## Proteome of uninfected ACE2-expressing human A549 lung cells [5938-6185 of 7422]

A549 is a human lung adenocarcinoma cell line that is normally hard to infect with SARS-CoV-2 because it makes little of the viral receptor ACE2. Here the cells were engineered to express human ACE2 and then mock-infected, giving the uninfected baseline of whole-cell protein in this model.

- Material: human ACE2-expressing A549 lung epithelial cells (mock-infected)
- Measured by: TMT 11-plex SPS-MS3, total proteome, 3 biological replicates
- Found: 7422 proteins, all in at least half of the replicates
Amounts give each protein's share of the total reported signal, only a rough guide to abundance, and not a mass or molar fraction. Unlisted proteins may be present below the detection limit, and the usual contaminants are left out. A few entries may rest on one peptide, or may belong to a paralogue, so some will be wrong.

Rank	Gene	Name	Amount (ppm)
5938	SIPA1L1	Signal-induced proliferation-associated 1-like protein 1	11
5939	TRPT1	tRNA 2'-phosphotransferase 1	11
5940	SUMF1	Formylglycine-generating enzyme	11
5941	SP110	Sp110 nuclear body protein	11
5942	SNRPF	Small nuclear ribonucleoprotein F	11
5943	MCL1	Induced myeloid leukemia cell differentiation protein Mcl-1	11
5944	SECISBP2L	Selenocysteine insertion sequence-binding protein 2-like	11
5945	MCFD2	Multiple coagulation factor deficiency protein 2	11
5946	CENPC	Centromere protein C	11
5947	GTSE1	G2 and S phase-expressed protein 1	11
5948	NEURL4	Neuralized-like protein 4	11
5949	NSMCE4A	Non-structural maintenance of chromosomes element 4 homolog A	11
5950	LBH	Protein LBH	11
5951	PTPRM	Receptor-type tyrosine-protein phosphatase mu	11
5952	SREBF1	Sterol regulatory element-binding protein 1	11
5953	JADE1	Protein Jade-1	11
5954	COMP	Cartilage oligomeric matrix protein	11
5955	AK5	Adenylate kinase isoenzyme 5	11
5956	KDM5C	Lysine-specific demethylase 5C	11
5957	ERG28	Ergosterol biosynthetic protein 28 homolog	11
5958	GRB7	Growth factor receptor-bound protein 7	11
5959	KIF18B	Kinesin-like protein KIF18B	10
5960	TECPR1	Tectonin beta-propeller repeat-containing protein 1	10
5961	TSC22D2	TSC22 domain family protein 2	10
5962	EVL	Ena/VASP-like protein	10
5963	GK	Glycerol kinase	10
5964	USP48	Ubiquitin carboxyl-terminal hydrolase 48	10
5965	RAPGEF1	Rap guanine nucleotide exchange factor 1	10
5966	FHL3	Four and a half LIM domains protein 3	10
5967	PECR	Peroxisomal trans-2-enoyl-CoA reductase	10
5968	UBE2A	Ubiquitin-conjugating enzyme E2 A	10
5969	CYP46A1	Cholesterol 24-hydroxylase	10
5970	BLOC1S2	Biogenesis of lysosome-related organelles complex 1 subunit 2	10
5971	CADPS	Calcium-dependent secretion activator 1	10
5972	GORAB	RAB6-interacting golgin	10
5973	POLE2	DNA polymerase epsilon subunit 2	10
5974	CELSR1	Cadherin EGF LAG seven-pass G-type receptor 1	10
5975	COX15	Heme A synthase COX15	10
5976	GREM1	Gremlin-1	10
5977	HLA-E	HLA class I histocompatibility antigen, alpha chain E	10
5978	RPP14	Ribonuclease P protein subunit p14	10
5979	MNT	Max-binding protein MNT	10
5980	TRAPPC6B	Trafficking protein particle complex subunit 6B	10
5981	ATF1	Cyclic AMP-dependent transcription factor ATF-1	10
5982	NDUFAF3	NADH dehydrogenase [ubiquinone] 1 alpha subcomplex assembly factor 3	10
5983	ASH1L	Histone-lysine N-methyltransferase ASH1L	10
5984	MAP2K7	Dual specificity mitogen-activated protein kinase kinase 7	10
5985	FMNL2	Formin-like protein 2	10
5986	DUS3L	tRNA-dihydrouridine(47) synthase [NAD(P)(+)]-like	10
5987	NFATC3	Nuclear factor of activated T-cells, cytoplasmic 3	10
5988	TULP3	Tubby-related protein 3	10
5989	KMT2C	Histone-lysine N-methyltransferase 2C	10
5990	ICE2	Little elongation complex subunit 2	10
5991	NAV3	Neuron navigator 3	10
5992	D2HGDH	D-2-hydroxyglutarate dehydrogenase, mitochondrial	10
5993	EMC6	ER membrane protein complex subunit 6	10
5994	YIF1B	Protein YIF1B	10
5995	ADARB2	Double-stranded RNA-specific editase B2	10
5996	SLC46A1	Proton-coupled folate transporter	10
5997	NANP	N-acylneuraminate-9-phosphatase	10
5998	TGFBR3	Transforming growth factor beta receptor type 3	10
5999	HOGA1	4-hydroxy-2-oxoglutarate aldolase, mitochondrial	10
6000	GXYLT1	Glucoside xylosyltransferase 1	10
6001	SCAND1	SCAN domain-containing protein 1	10
6002	FERRY3	Ferry endosomal RAB5 effector complex subunit 3	10
6003	TM4SF1	Transmembrane 4 L6 family member 1	10
6004	ARSA	Arylsulfatase A	10
6005	ATF7	Cyclic AMP-dependent transcription factor ATF-7	10
6006	SNX30	Sorting nexin-30	10
6007	KHK	Ketohexokinase	10
6008	GPRC5C	G-protein coupled receptor family C group 5 member C	10
6009	AURKA	Aurora kinase A	10
6010	TAGLN3	Transgelin-3	10
6011	MMP24OS	Protein MMP24OS	10
6012	MTMR14	Phosphatidylinositol-3,5-bisphosphate 3-phosphatase MTMR14	10
6013	PANK1	Pantothenate kinase 1	10
6014	C2orf72	Uncharacterized protein C2orf72	9.9
6015	CCDC85C	Coiled-coil domain-containing protein 85C	9.9
6016	GALNT10	Polypeptide N-acetylgalactosaminyltransferase 10	9.9
6017	KDM5A	Lysine-specific demethylase 5A	9.9
6018	USP31	Ubiquitin carboxyl-terminal hydrolase 31	9.9
6019	MTMR10	Myotubularin-related protein 10	9.9
6020	CAMLG	Guided entry of tail-anchored proteins factor CAMLG	9.9
6021	ALG8	Dolichyl pyrophosphate Glc1Man9GlcNAc2 alpha-1,3-glucosyltransferase	9.9
6022	FBXO6	F-box only protein 6	9.9
6023	NUDT4	Diphosphoinositol polyphosphate phosphohydrolase 2	9.8
6024	CDK8	Cyclin-dependent kinase 8	9.8
6025	MFSD5	Molybdate-anion transporter	9.8
6026	FAM118B	Protein FAM118B	9.8
6027	FGD4	FYVE, RhoGEF and PH domain-containing protein 4	9.8
6028	POLB	DNA polymerase beta	9.8
6029	COPZ2	Coatomer subunit zeta-2	9.8
6030	NDUFA1	NADH dehydrogenase [ubiquinone] 1 alpha subcomplex subunit 1	9.8
6031	TMEM237	Transmembrane protein 237	9.8
6032	TPRN	Taperin	9.8
6033	CHKA	Choline kinase alpha	9.8
6034	HSCB	Iron-sulfur cluster co-chaperone protein HscB	9.8
6035	GPRIN2	G protein-regulated inducer of neurite outgrowth 2	9.7
6036	TCF12	Transcription factor 12	9.7
6037	FDX2	Ferredoxin-2, mitochondrial	9.7
6038	SMTN	Smoothelin	9.7
6039	STK11IP	Serine/threonine-protein kinase 11-interacting protein	9.7
6040	PMF1	Polyamine-modulated factor 1	9.7
6041	TASP1	Threonine aspartase 1	9.7
6042	ZNF415	Zinc finger protein 415	9.6
6043	CCDC178	Coiled-coil domain-containing protein 178	9.6
6044	WASH6P	WAS protein family homolog 6	9.6
6045	TRAF3IP1	TRAF3-interacting protein 1	9.6
6046	LOXL2	Lysyl oxidase homolog 2	9.6
6047	SENP1	Sentrin-specific protease 1	9.6
6048	MYO3B	Myosin-IIIb	9.5
6049	MINDY3	Ubiquitin carboxyl-terminal hydrolase MINDY-3	9.5
6050	AP4S1	AP-4 complex subunit sigma-1	9.5
6051	RWDD4	RWD domain-containing protein 4	9.5
6052	UBN1	Ubinuclein-1	9.5
6053	CEP43	Centrosomal protein 43	9.5
6054	GALNT5	Polypeptide N-acetylgalactosaminyltransferase 5	9.5
6055	STEAP1	STEAP1 protein	9.5
6056	TDRD3	Tudor domain-containing protein 3	9.5
6057	ELOVL7	Very long chain fatty acid elongase 7	9.5
6058	GEMIN6	Gem-associated protein 6	9.5
6059	SETD2	Histone-lysine N-methyltransferase SETD2	9.5
6060	OXCT1	Succinyl-CoA:3-ketoacid coenzyme A transferase 1, mitochondrial	9.5
6061	GSTCD	Glutathione S-transferase C-terminal domain-containing protein	9.4
6062	INPP5A	Inositol polyphosphate-5-phosphatase A	9.4
6063	CCDC32	Coiled-coil domain-containing protein 32	9.4
6064	ERICH1	Glutamate-rich protein 1	9.4
6065	DUSP11	RNA/RNP complex-1-interacting phosphatase	9.4
6066	NCOA3	Nuclear receptor coactivator 3	9.4
6067	TTC13	Tetratricopeptide repeat protein 13	9.4
6068	GRK2	Beta-adrenergic receptor kinase 1	9.4
6069	TTLL4	Tubulin monoglutamylase TTLL4	9.4
6070	TUBB2A	Tubulin beta-2A chain	9.4
6071	SUOX	Sulfite oxidase, mitochondrial	9.4
6072	FAM241B	Protein FAM241B	9.4
6073	APOBEC3F	DNA dC->dU-editing enzyme APOBEC-3F	9.4
6074	VGLL4	Transcription cofactor vestigial-like protein 4	9.4
6075	G6PC3	Glucose-6-phosphatase 3	9.3
6076	MAP4K4	Mitogen-activated protein kinase kinase kinase kinase 4	9.3
6077	PEAK1	Inactive tyrosine-protein kinase PEAK1	9.3
6078	PDE4B	3',5'-cyclic-AMP phosphodiesterase 4B	9.3
6079	WDR83	WD repeat domain-containing protein 83	9.3
6080	BAHCC1	BAH and coiled-coil domain-containing protein 1	9.3
6081	MYL3	Myosin light chain 3	9.3
6082	TMBIM6	Bax inhibitor 1	9.3
6083	ALX1	ALX homeobox protein 1	9.3
6084	RAVER2	Ribonucleoprotein PTB-binding 2	9.2
6085	MTRR	Methionine synthase reductase	9.2
6086	APBB1	Amyloid beta precursor protein binding family B member 1	9.2
6087	MICA	MHC class I polypeptide-related sequence A	9.2
6088	MTCL3	Microtubule cross-linking factor 3	9.2
6089	RUNDC1	RUN domain-containing protein 1	9.2
6090	LGMN	Legumain	9.2
6091	ZBTB11	Zinc finger and BTB domain-containing protein 11	9.2
6092	NFYA	Nuclear transcription factor Y subunit alpha	9.2
6093	KLHL7	Kelch-like protein 7	9.2
6094	RAP1GAP2	Rap1 GTPase-activating protein 2	9.1
6095	FAM83G	Protein FAM83G	9.1
6096	PREX1	Phosphatidylinositol 3,4,5-trisphosphate-dependent Rac exchanger 1 protein	9.1
6097	SSBP4	Single-stranded DNA-binding protein 4	9.1
6098	MAU2	MAU2 chromatid cohesion factor homolog	9.1
6099	ZBTB33	Transcriptional regulator Kaiso	9.1
6100	VPS54	Vacuolar protein sorting-associated protein 54	9.1
6101	INTS8	Integrator complex subunit 8	9.1
6102	RPUSD2	Pseudouridylate synthase RPUSD2	9
6103	ITPKC	Inositol-trisphosphate 3-kinase C	9
6104	SFR1	Swi5-dependent recombination DNA repair protein 1 homolog	9
6105	CFAP418	Cilia- and flagella-associated protein 418	9
6106	TMEM167B	Protein kish-B	9
6107	ARID4A	AT-rich interactive domain-containing protein 4A	9
6108	ZNHIT3	Zinc finger HIT domain-containing protein 3	9
6109	IFT20	Intraflagellar transport protein 20 homolog	9
6110	PSMG4	Proteasome assembly chaperone 4	9
6111	ZNF197	Zinc finger protein 197	8.9
6112	PARVB	Beta-parvin	8.9
6113	NAA20	N-alpha-acetyltransferase 20	8.9
6114	CCNA2	Cyclin-A2	8.9
6115	SELENOS	Selenoprotein S	8.9
6116	ZFYVE19	Abscission/NoCut checkpoint regulator	8.9
6117	VPS72	Vacuolar protein sorting-associated protein 72 homolog	8.9
6118	EXT2	Exostosin-2	8.9
6119	SSH2	Protein phosphatase Slingshot homolog 2	8.9
6120	SDF2	Stromal cell-derived factor 2	8.9
6121	AMDHD2	N-acetylglucosamine-6-phosphate deacetylase	8.9
6122	MLLT11	Protein AF1q	8.9
6123	ALG3	Dol-P-Man:Man(5)GlcNAc(2)-PP-Dol alpha-1,3-mannosyltransferase	8.9
6124	SLC39A14	Metal cation symporter ZIP14	8.9
6125	PHYKPL	5-phosphohydroxy-L-lysine phospho-lyase	8.8
6126	CCDC71L	Coiled-coil domain-containing protein 71L	8.8
6127	DNMT3A	DNA (cytosine-5)-methyltransferase 3A	8.8
6128	TASOR2	Protein TASOR 2	8.8
6129	S100A2	Protein S100-A2	8.8
6130	MUC19	Mucin-19	8.8
6131	EMSY	BRCA2-interacting transcriptional repressor EMSY	8.8
6132	LRP6	Low-density lipoprotein receptor-related protein 6	8.8
6133	GPAA1	GPI-anchor transamidase component GPAA1	8.7
6134	CIZ1	Cip1-interacting zinc finger protein	8.7
6135	DDC	Aromatic-L-amino-acid decarboxylase	8.7
6136	GNA12	Guanine nucleotide-binding protein subunit alpha-12	8.7
6137	SULT2B1	Sulfotransferase 2B1	8.7
6138	PIK3CA	Phosphatidylinositol 4,5-bisphosphate 3-kinase catalytic subunit alpha isoform	8.7
6139	CBX4	E3 SUMO-protein ligase CBX4	8.7
6140	RNF149	E3 ubiquitin-protein ligase RNF149	8.7
6141	TFB1M	Dimethyladenosine transferase 1, mitochondrial	8.7
6142	ATXN3	Ataxin-3	8.7
6143	STX2	Syntaxin-2	8.7
6144	TTK	Dual specificity protein kinase TTK	8.6
6145	IGSF8	Immunoglobulin superfamily member 8	8.6
6146	DNLZ	DNL-type zinc finger protein	8.6
6147	RPAP2	Putative RNA polymerase II subunit B1 CTD phosphatase RPAP2	8.6
6148	DPY19L3	Protein C-mannosyl-transferase DPY19L3	8.6
6149	COX11	Cytochrome c oxidase assembly protein COX11, mitochondrial	8.6
6150	ATAT1	Alpha-tubulin N-acetyltransferase 1	8.6
6151	ABHD4	(Lyso)-N-acylphosphatidylethanolamine lipase	8.6
6152	ENDOG	Endonuclease G, mitochondrial	8.6
6153	MSL1	Male-specific lethal 1 homolog	8.6
6154	KMT2B	Histone-lysine N-methyltransferase 2B	8.6
6155	NR2F6	Nuclear receptor subfamily 2 group F member 6	8.6
6156	GZF1	GDNF-inducible zinc finger protein 1	8.6
6157	DESI1	Desumoylating isopeptidase 1	8.6
6158	INAVA	Innate immunity activator protein	8.6
6159	C9orf40	Uncharacterized protein C9orf40	8.6
6160	ALPK2	Alpha-protein kinase 2	8.5
6161	CA2	Carbonic anhydrase 2	8.5
6162	SLC7A6OS	Probable RNA polymerase II nuclear localization protein SLC7A6OS	8.5
6163	TRNAU1AP	tRNA selenocysteine 1-associated protein 1	8.5
6164	ATP5MK	ATP synthase F(0) complex subunit k, mitochondrial	8.5
6165	ZDBF2	DBF4-type zinc finger-containing protein 2	8.5
6166	LRATD2	Protein LRATD2	8.5
6167	FAAP100	Fanconi anemia core complex-associated protein 100	8.5
6168	ZFHX3	Zinc finger homeobox protein 3	8.5
6169	LGALS13	Galactoside-binding soluble lectin 13	8.5
6170	VAV3	Guanine nucleotide exchange factor VAV3	8.5
6171	KDM6A	Lysine-specific demethylase 6A	8.5
6172	COL1A1	Collagen alpha-1(I) chain	8.4
6173	CALCOCO1	Calcium-binding and coiled-coil domain-containing protein 1	8.4
6174	ABHD6	Monoacylglycerol lipase ABHD6	8.4
6175	EML5	Echinoderm microtubule-associated protein-like 5	8.4
6176	PLPP1	Phospholipid phosphatase 1	8.4
6177	BDH1	D-beta-hydroxybutyrate dehydrogenase, mitochondrial	8.4
6178	MTMR6	Phosphatidylinositol-3,5-bisphosphate 3-phosphatase MTMR6	8.4
6179	KAT8	Histone acetyltransferase KAT8	8.3
6180	CNTRL	Centriolin	8.3
6181	RC3H2	Roquin-2	8.3
6182	LRP1	Prolow-density lipoprotein receptor-related protein 1	8.3
6183	ZNF48	Zinc finger protein 48	8.3
6184	ANPEP	Aminopeptidase N	8.3
6185	DGLUCY	D-glutamate cyclase, mitochondrial	8.3